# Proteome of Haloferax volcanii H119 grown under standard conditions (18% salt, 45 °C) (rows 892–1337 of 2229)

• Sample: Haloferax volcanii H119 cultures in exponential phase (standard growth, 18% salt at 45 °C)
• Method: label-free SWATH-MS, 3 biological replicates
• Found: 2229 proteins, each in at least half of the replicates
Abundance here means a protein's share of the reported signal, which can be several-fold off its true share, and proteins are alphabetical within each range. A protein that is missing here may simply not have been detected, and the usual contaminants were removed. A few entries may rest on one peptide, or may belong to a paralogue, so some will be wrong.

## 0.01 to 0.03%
• acaB4, acetyl-CoA C-acyltransferase
• acd4, acyl-CoA dehydrogenase
• acd6, acyl-CoA dehydrogenase
• acs6, acyl-CoA synthetase
• adh1, alcohol dehydrogenase
• agl7, Low-salt glycan biosynthesis sulfotransferase Agl7
• agl9, Low-salt glycan biosynthesis hexosyltransferase Agl9
• ahbC, Fe-coproporphyrin synthase AhbC
• alaS2, alanine--tRNA ligase
• amyA2, glycoside hydrolase family protein
• apn1, endonuclease 4
• argD, acetylornithine aminotransferase
• argE, acetylornithine deacetylase
• argX, probable glutamate--argW ligase
• arsA2, ArsA family ATPase
• asnB, asparagine synthase (glutamine-hydrolyzing)
• aubA, RNA-binding protein AU-1
• azf, NAD-dependent glucose-6-phosphate dehydrogenase
• boa4, integrase family protein / bat box HTH-10 family transcription regulator
• btuD, ABC-type transport system ATP-binding protein (probable substrate cobalamin)
• carA, carbamoyl-phosphate synthase (glutamine-hydrolyzing) small subunit
• cat2, transport protein (probable substrate cationic amino acids)
• cbiX1, sirohydrochlorin cobaltochelatase
• cetZ3, Tubulin-like protein CetZ3
• cetZ6, Tubulin-like protein CetZ6
• cheA, taxis sensor histidine kinase CheA
• citE, homolog to citrate lyase beta subunit
• coaBC, phosphopantothenoylcysteine decarboxylase / phosphopantothenate--cysteine ligase
• cobA, cob(I)alamin adenosyltransferase
• cofD, 2-phospho-L-lactate transferase
• copA, P-type transport ATPase (probable substrate copper/metal cation)
• coxA1, cox-type terminal oxidase subunit I
• coxB1, cox-type terminal oxidase subunit II
• cpx, P-type transport ATPase (probable substrate copper/metal cation)
• crtI, phytoene dehydrogenase (phytoene desaturase)
• cyaB, adenylate cyclase
• cyc1, cytochrome P450
• dapB, 4-hydroxy-tetrahydrodipicolinate reductase
• dapF, diaminopimelate epimerase
• dat, diaminobutyrate--2-oxoglutarate aminotransferase
• deoA, AMP phosphorylase
• deoC, deoxyribose-phosphate aldolase
• dhs1, deoxyhypusine synthase
• dppA12, ABC-type transport system periplasmic substrate-binding protein (probable substrate dipeptide/oligopeptide)
• dppA7, ABC-type transport system periplasmic substrate-binding protein (probable substrate dipeptide/oligopeptide)
• dppB1, ABC-type transport system permease protein (probable substrate dipeptide/oligopeptide)
• dppDF16, ABC-type transport system ATP-binding protein (probable substrate dipeptide/oligopeptide)
• dppF11, ABC-type transport system ATP-binding protein (probable substrate dipeptide/oligopeptide)
• dpsA1, ferritin
• etfB1, electron transfer flavoprotein beta subunit
• fadA3, enoyl-CoA hydratase
• fadA5, enoyl-CoA hydratase
• fadM1, proline dehydrogenase
• fib, fibrillarin-like rRNA/tRNA 2'-
• galK, galactokinase
• gap, glyceraldehyde-3-phosphate dehydrogenase (NAD(P)) (phosphorylating)
• gar1, tRNA/rRNA pseudouridine synthase complex protein Gar1
• gdoA, gentisate 1,2-dioxygenase
• glcK, glucokinase
• glpC1, glycerol-3-phosphate dehydrogenase subunit C
• glpR, HTH-type transcriptional regulator GlpR
• grx3, glutaredoxin
• guaAa1, GMP synthase (glutamine-hydrolyzing) subunit A
• hdrB, dihydrofolate reductase
• hisE, phosphoribosyl-ATP pyrophosphatase
• hjc, Crossover junction endodeoxyribonuclease Hjc
• hom2, homoserine dehydrogenase
• htpX1, HtpX-like protease
• htr7, transducer protein Htr7
• HVO_0006, Acetyltransferase domain protein
• HVO_0070, NifU C-terminal domain protein
• HVO_0100, NMD3 family protein
• HVO_0103, Uncharacterized protein
• HVO_0154, Lipoprotein
• HVO_0207, alpha/beta hydrolase fold protein
• HVO_0285, M50 family metalloprotease
• HVO_0286, CinA N-terminal domain protein
• HVO_0306, Transmembrane glycoprotein / HTH domain protein
• HVO_0318, receiver/sensor/bat box HTH-10 family transcription regulator
• HVO_0320, Small CPxCG-related zinc finger protein
• HVO_0399, Uncharacterized protein
• HVO_0422, NP_1176A family transcription regulator
• HVO_0441, beta-lactamase domain protein
• HVO_0475, homolog to S-adenosylmethionine-dependent methyltransferase
• HVO_0493, HTH domain protein
• HVO_0544, major facilitator superfamily transport protein
• HVO_0547, Uncharacterized protein
• HVO_0566, glycoside transferase domain protein
• HVO_0571, Glyoxalase domain protein
• HVO_0575, homolog to NAD-dependent epimerase/dehydratase
• HVO_0579, Uncharacterized protein
• HVO_0609, beta-lactamase domain protein
• HVO_0670, glutathione S-transferase
• HVO_0688, Chromosome segregation protein SMC
• HVO_0697, PAC2 family protein
• HVO_0704, probable glycosyltransferase, type 2
• HVO_0721, PHP domain protein
• HVO_0731, RnhA operon protein
• HVO_0755, homolog to NAD-dependent epimerase/dehydratase
• HVO_0757, probable oxidoreductase (aldo-keto reductase family protein)
• HVO_0768, radical SAM domain protein
• HVO_0774, probable glycosyltransferase, type 2
• HVO_0797, probable non-canonical purine NTP phosphatase
• HVO_0815, arNOG05395 family transcription regulator
• HVO_0824, probable glycosyltransferase, type 1
• HVO_0829, peptidase S9 family protein
• HVO_0845, DUF7319 domain-containing protein
• HVO_0879, DUF371 family protein
• HVO_0939, Uncharacterized protein
• HVO_0948, UspA domain protein
• HVO_0954, DUF304 domain protein
• HVO_0990, DHH/RecJ family phosphoesterase
• HVO_0991, CBS/parB domain protein
• HVO_0995, Glycerophosphoryl diester phosphodiesterase membrane domain-containing protein
• HVO_0996, DUF21/CBS domain protein
• HVO_1008, GFO family oxidoreductase
• HVO_1036, cupin 2 barrel domain protein
• HVO_1043, DUF1684 family protein
• HVO_1049, PHP domain protein
• HVO_1072, HGPRTase-like protein 1
• HVO_1075, HTH domain protein
• HVO_1080, Uncharacterized protein
• HVO_1087, UspA domain protein
• HVO_1095, Secreted glycoprotein
• HVO_1120, TIGR04031 family protein
• HVO_1142, Uncharacterized protein
• HVO_1166, CRM domain protein
• HVO_1169, probable glycosyltransferase, type 1
• HVO_1170, glycine-rich protein
• HVO_1176, Lipoprotein
• HVO_1177, CinA N-terminal domain protein
• HVO_1238, probable oxidoreductase (aldo-keto reductase family protein)
• HVO_1242, Tat pathway signal protein
• HVO_1268, Uncharacterized protein
• HVO_1272, TrmB family transcription regulator
• HVO_1278, Uncharacterized protein
• HVO_1286, HAD superfamily hydrolase
• HVO_1299, cro/C1 family transcription regulator
• HVO_1311, probable oxidoreductase (short-chain dehydrogenase family)
• HVO_1340, probable glycosyltransferase, type 1
• HVO_1356, sensor box histidine kinase
• HVO_1357, Putative transcriptional regulator HVO_1357
• HVO_1360, TrmB family transcription regulator
• HVO_1368, beta-lactamase domain protein
• HVO_1393, DUF7513 domain-containing protein
• HVO_1407, HTH domain protein
• HVO_1419, HTH-10 family transcription regulator
• HVO_1424, Uncharacterized protein
• HVO_1425, Uncharacterized protein
• HVO_1438, YneT family protein
• HVO_1443, ABC-type transport system ATP-binding protein
• HVO_1457, Glycoside hydrolase domain protein
• HVO_1464, ABC-type transport system periplasmic substrate-binding protein
• HVO_1473, UPF0058 family protein
• HVO_1480, DUF7964 domain-containing protein
• HVO_1485, Ferritin domain protein
• HVO_1492, Uncharacterized protein
• HVO_1493, Uncharacterized protein
• HVO_1515, CopG domain protein
• HVO_1534, probable S-adenosylmethionine-dependent methyltransferase
• HVO_1552, ArsR family transcription regulator
• HVO_1574, NUDIX family hydrolase
• HVO_1587, AMP-dependent synthetase/ligase domain-containing protein
• HVO_1588, cupin 2 barrel domain protein
• HVO_1596, DUF790 family protein
• HVO_1613, Dolichyl-phosphate hexose transferase HVO_1613
• HVO_1615, ribonuclease H domain protein
• HVO_1626, homolog to UPF0173 family metal-dependent hydrolase
• HVO_1629, Uncharacterized protein
• HVO_1653, Uncharacterized protein
• HVO_1680, UPF0212 family protein
• HVO_1681, DNA N-glycosylase
• HVO_1693, DUF162 family protein
• HVO_1700, HTH domain protein
• HVO_1733, HTH domain protein
• HVO_1735, SWIM zinc finger domain protein
• HVO_1741, C2H2-type domain-containing protein
• HVO_1746, DUF2800 family protein
• HVO_1753, HMA domain protein
• HVO_1792, Lrp/AsnC family transcription regulator
• HVO_1822, UspA domain protein
• HVO_1825, Uncharacterized protein
• HVO_1826, Uncharacterized protein
• HVO_1868, Uncharacterized protein
• HVO_1897, UPF0218 family protein
• HVO_1920, transport protein (probable substrate dicarboxylate)
• HVO_1928, probable COG0212-type thiamine metabolism protein
• HVO_1948, NUDIX family hydrolase
• HVO_1949, Uncharacterized protein
• HVO_1985, ABC-type transport system ATP-binding protein
• HVO_2007, FMN-binding domain protein
• HVO_2009, DUF8103 domain-containing protein
• HVO_2016, Cell division protein A N-terminal domain-containing protein
• HVO_2027, DoxX domain protein
• HVO_2073, TrmB family transcription regulator
• HVO_2079, RND superfamily permease
• HVO_2080, CARDB domain-containing protein
• HVO_2082, CARDB domain-containing protein
• HVO_2092, IclR family transcription regulator
• HVO_2094, ABC-type transport system periplasmic substrate-binding protein
• HVO_2102, phosphotransferase system component IIA
• HVO_2108, IclR family transcription regulator
• HVO_2163, ABC-type transport system ATP-binding protein
• HVO_2172, Protein-glutamine gamma-glutamyltransferase-like C-terminal domain-containing protein
• HVO_2231, probable oxidoreductase (aldo-keto reductase family protein)
• HVO_2263, HTH domain protein
• HVO_2302, UbiB family protein
• HVO_2306, receiver box response regulator
• HVO_2327, YcgG family protein
• HVO_2334, Enolase domain protein
• HVO_2337, UspA domain protein
• HVO_2340, amine oxidase family protein
• HVO_2341, TetR family transcription regulator
• HVO_2344, HTH domain protein
• HVO_2367, arNOG05179 family protein (DUF87-related AAA-type ATPase)
• HVO_2368, Uncharacterized protein
• HVO_2370, HAD superfamily hydrolase
• HVO_2372, DUF2240 family protein
• HVO_2412, Lrp/AsnC family transcription regulator
• HVO_2431, ABC-type transport system permease protein (probable substrate glutamine/glutamate/polar amino acids)
• HVO_2449, DUF1684 family protein
• HVO_2495, DUF106 family protein
• HVO_2501, alpha/beta hydrolase fold protein
• HVO_2507, Lrp/AsnC family transcription regulator
• HVO_2529, probable oxidoreductase (short-chain dehydrogenase family)
• HVO_2533, PGF-CTERM sorting domain-containing protein
• HVO_2537, Uncharacterized protein
• HVO_2539, DUF8159 domain-containing protein
• HVO_2572, UPF0045 family protein
• HVO_2605, MiaB-like tRNA modifying enzyme
• HVO_2606, PQQ repeat protein
• HVO_2617, TrkA-C domain protein
• HVO_2618, TrkA-C domain protein
• HVO_2626, Uncharacterized protein
• HVO_2630, CopG family transcriptional regulator
• HVO_2639, DUF1611 family protein
• HVO_2671, aminotransferase class V (serine--pyruvate aminotransferase / alanine--glyoxylate aminotransferase)
• HVO_2702, alpha/beta hydrolase fold protein
• HVO_2715, HAD superfamily hydrolase
• HVO_2762, Isopentenyl phosphate kinase
• HVO_2770, DUF2342 family protein
• HVO_2772, rhodanese domain protein / beta-lactamase domain protein
• HVO_2812, AstE family protein
• HVO_2850, Uncharacterized protein
• HVO_2869, PadR family transcription regulator
• HVO_2876, DUF3054 family protein
• HVO_2886, GNAT family acetyltransferase
• HVO_2897, Uncharacterized protein
• HVO_2906, tRNA (cytidine/uridine-2'-
• HVO_2907, Uncharacterized protein
• HVO_2922, UPF0339 family protein
• HVO_2929, probable nucleoside deaminase (cytosine/guanine deaminase)
• HVO_2954, HAD superfamily hydrolase
• HVO_2955, DEAD/DEAH box helicase
• HVO_2970, TrmB family transcription regulator
• HVO_2971, DUF8001 domain-containing protein
• HVO_3002, ABC-type transport system ATP-binding protein
• HVO_A0005, integrase family protein
• HVO_A0006, adenine specific DNA methyltransferase (nonfunctional)
• HVO_A0086, UspA domain protein
• HVO_A0087, fumarylacetoacetase family protein
• HVO_A0088, FAD-dependent oxidoreductase (GlcD/DLD_GlcF/GlpC domain fusion protein)
• HVO_A0114, HTH domain protein
• HVO_A0129, Uncharacterized protein
• HVO_A0140, HD family hydrolase
• HVO_A0251, HTH domain protein
• HVO_A0253, HTH domain protein
• HVO_A0272, DUF336 family protein
• HVO_A0276, FGGY family carbohydrate kinase
• HVO_A0287, homolog to mandelate racemase / homolog to muconate lactonizing enzyme
• HVO_A0307, Lrp/AsnC family transcription regulator
• HVO_A0342, IclR family transcription regulator
• HVO_A0394, HTH domain protein
• HVO_A0452, UspA domain protein
• HVO_A0465, TetR family transcription regulator
• HVO_A0476, Halo transducer protein
• HVO_A0555, DUF162 family protein
• HVO_A0557, ABC-type transport system periplasmic substrate-binding protein
• HVO_A0619, Uncharacterized protein
• HVO_A0627, DUF7350 domain-containing protein
• HVO_A0630, glyoxalase domain protein
• HVO_B0029, D-xylose 1-dehydrogenase (NADP(+)) 2
• HVO_B0064, CbtA family protein
• HVO_B0085, glycoside hydrolase family protein
• HVO_B0101, IclR family transcription regulator
• HVO_B0111, homolog to mandelate racemase / homolog to muconate lactonizing enzyme
• HVO_B0130, DUF296 family protein
• HVO_B0138, PQQ repeat protein
• HVO_B0153B, receiver box response regulator
• HVO_B0183, YgeA family protein
• HVO_B0194, LppX domain protein
• HVO_B0223, TIM-barrel domain-containing protein
• HVO_B0305, DUF3830 domain protein
• HVO_B0321, GFO family oxidoreductase
• HVO_B0323, oxidoreductase domain protein
• HVO_C0007, Type II toxin-antitoxin system HicB family antitoxin
• HVO_C0012, Ribbon-helix-helix protein CopG domain-containing protein
• HVO_C0018, DUF8115 domain-containing protein
• HVO_C0040, site-specific DNA-methyltransferase (cytosine-specific)
• HVO_C0042, helicase domain protein
• iucD, probable 1,3-diaminopropane N-3-monooxygenase
• khk, Ketohexokinase
• lacZ
• leuD1, 3-isopropylmalate dehydratase small subunit
• ligN, DNA ligase
• ligT, RNA 2',3'-cyclic phosphodiesterase
• maeB1, malic enzyme (NADP)
• malE, ABC-type transport system periplasmic substrate-binding protein (probable substrate maltose)
• mch, probable methenyltetrahydrofolate cyclohydrolase
• menE, O-succinylbenzoate-CoA ligase
• menF, isochorismate synthase
• metB1, cystathionine synthase/lyase (cystathionine gamma-synthase, cystathionine gamma-lyase, cystathionine beta-lyase)
• metY2, O-acetylhomoserine aminocarboxypropyltransferase (methionine synthase)
• mfnA, aspartate 1-decarboxylase
• minD2, MinD/ParA domain protein
• minD4, MinD/ParA domain protein
• mre11, DNA double-strand break repair protein Mre11
• mtfK3, FKBP-type peptidylprolyl isomerase
• mutS1a, DNA mismatch repair protein MutS
• mutS5a, DNA mismatch repair protein MutS
• n/a, homolog to dipeptide epimerase
• nadK2, probable NAD kinase (polyphosphate/ATP)
• nolA, arNOG06768 family NADH-binding domain protein
• nosD, ABC-type transport system periplasmic substrate-binding protein (probable substrate copper)
• nthB, endonuclease III
• nuoL, NADH dehydrogenase-like complex subunit L
• oapA, origin-associated GTP-binding protein
• oapB, origin-associated protein
• oapC, origin-associated protein
• ogt1, probable methylated-DNA--protein-cysteine methyltransferase
• orc13, Orc1-type DNA replication protein
• orc2, Orc1-type DNA replication protein
• orc5, Orc1-type DNA replication protein
• orc7, Orc1-type DNA replication protein
• orc8, Orc1-type DNA replication protein
• orc9, Orc1-type DNA replication protein
• paaA, 1,2-phenylacetyl-CoA epoxidase subunit A
• paaC, 1,2-phenylacetyl-CoA epoxidase subunit C
• pabB, aminodeoxychorismate synthase component 1
• panB2, 3-methyl-2-oxobutanoate hydroxymethyltransferase
• parA3, ParA domain protein
• pduO, ATP:cob(I)alamin adenosyltransferase
• pdxT, pyridoxal 5'-phosphate synthase subunit PdxT
• pepB1, aminopeptidase (homolog to leucyl aminopeptidase / aminopeptidase T)
• pepB2, aminopeptidase (homolog to leucyl aminopeptidase / aminopeptidase T)
• pfdB, prefoldin beta subunit
• pilB3, type IV pilus biogenesis complex ATPase subunit
• polX, DNA-directed DNA polymerase X
• priS, DNA primase small subunit
• proC, pyrroline-5-carboxylate reductase
• pucH2, probable allantoinase
• purE2, PurE family protein
• purM, phosphoribosylformylglycinamidine cyclo-ligase
• purQ, phosphoribosylformylglycinamidine synthase subunit PurQ
• purS, phosphoribosylformylglycinamidine synthase subunit PurS
• queD, 6-carboxy-5,6,7,8-tetrahydropterin synthase
• rad25c, DNA repair helicase Rad25
• rad25d, DNA repair helicase Rad25
• rad3b, DNA repair helicase Rad3
• recJ1, single-stranded-DNA-specific exonuclease RecJ1
• ribG, 2,5-diamino-6-(ribosylamino)-4(3H)-pyrimidinone 5'-phosphate reductase
• rio1, RIO-type serine/threonine-protein kinase Rio1
• rmeS, type I site-specific deoxyribonuclease subunit RmeS
• rnhA2, ribonuclease H, type 1
• rnp3, ribonuclease P protein component 3
• rpl13, 50S ribosomal protein L13
• rpl39e, 50S ribosomal protein L39e
• rpl5, Large ribosomal subunit protein uL5
• rpoD, DNA-directed RNA polymerase subunit D
• rps10b, 30S ribosomal protein S10b
• rps13, 30S ribosomal protein S13
• rtcB, tRNA-splicing ligase RtcB
• samp1, Small archaeal modifier protein 1
• samp3, Small archaeal modifier protein 3
• serA1, probable D-2-hydroxyacid dehydrogenase
• sfuB, ABC-type transport system permease protein (probable substrate iron)
• soxA2, sarcosine oxidase
• sph1, Smc-like protein Sph1
• sppA2, signal peptide peptidase SppA
• surE2, 5'-nucleotidase SurE
• tatAo, Sec-independent protein translocase protein TatAo
• tatD, 3'-5' ssDNA/RNA exonuclease TatD
• tenA2, thiamine biosynthesis/salvage protein TenA
• tfb5, transcription initiation factor TFB
• tfx, Tfx-type DNA-binding protein
• thiD, phosphomethylpyrimidine kinase / phosphomethylpyrimidine phosphate kinase
• thiI, ThiI-type thiouridine biosynthesis protein
• thiL, thiamine-monophosphate kinase
• thrB, homoserine kinase
• thrC1, threonine synthase
• tif1A2, translation initiation factor aIF-1A
• tmcA, tRNA(Met) cytidine acetyltransferase TmcA
• traB, TraB family protein
• trm1, tRNA (guanine(26)-N(2))-dimethyltransferase
• trm5, tRNA (guanine(37)-N(1))-methyltransferase
• trpD, Anthranilate phosphoribosyltransferase
• trpS1, tryptophan--tRNA ligase
• trxA3, thioredoxin
• tsgB1, ABC-type transport system permease protein (probable substrate sugar)
• tsgB11, ABC-type transport system permease protein (probable substrate sugar)
• tsgC3, ABC-type transport system permease protein (probable substrate sugar)
• tsgD11, ABC-type transport system ATP-binding protein (probable substrate sugar)
• tyrA, prephenate dehydrogenase
• udg3, uracil-DNA glycosylase
• udp2, uridine phosphorylase
• ugd4, uracil-DNA glycosylase superfamily protein
• uvrB, UvrABC system protein B
• xacR, HTH-type transcriptional regulator XacR
• ygfD, YgfD family GTPase
• yrdC, threonylcarbamoyl-AMP synthase YrdC
• ywaD2, probable M28 family peptidase (homolog to aminopeptidase YwaD)

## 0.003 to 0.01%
• agl5, Low-salt glycan biosynthesis hexosyltransferase Agl5
• aglI, Glycosyltransferase AglI
• dppC1, ABC-type transport system permease protein (probable substrate dipeptide/oligopeptide)
• fbp2, fructose-1,6-bisphosphatase
• HVO_0016, Uncharacterized protein
• HVO_0091, PHP domain protein
• HVO_0386, Uncharacterized protein
• HVO_0648, DUF2070 family protein
• HVO_0703, Uncharacterized protein
• HVO_0843, Uncharacterized protein
• HVO_1179, homolog to NAD kinase
• HVO_1685, Alpha/beta hydrolase fold protein
• HVO_1853, UspA domain protein
• HVO_2447, DUF8072 domain-containing protein
• HVO_2660, receiver/sensor box histidine kinase
• HVO_2791, Uncharacterized protein
• HVO_2872, Transcriptional initiation protein Tat
• HVO_2974, cupin 2 barrel domain protein
• HVO_2985, Uncharacterized protein
• HVO_A0121, HTH-10 family transcription regulator
• HVO_A0439, DUF2800 family protein
• HVO_B0073, Lrp/AsnC family transcription regulator
• idsA2, bifunctional short chain isoprenyl diphosphate synthase
• lysA, diaminopimelate decarboxylase
• moaA, probable cyclic pyranopterin monophosphate synthase
• mutY1, A/G-specific adenine glycosylase
• pcrB2, (S)-3-O-geranylgeranylglyceryl phosphate synthase 2
• phnE1, ABC-type transport system permease protein (probable substrate phosphate/phosphonate)
• ppk1, polyphosphate kinase
• pspA, PspA domain protein
• ptsH2, phosphocarrier protein HPr
• purF, amidophosphoribosyltransferase
• recJ2, probable replication complex protein RecJ2
• tsgA5, ABC-type transport system periplasmic substrate-binding protein (probable substrate sugar)
• ybaK, YbaK domain protein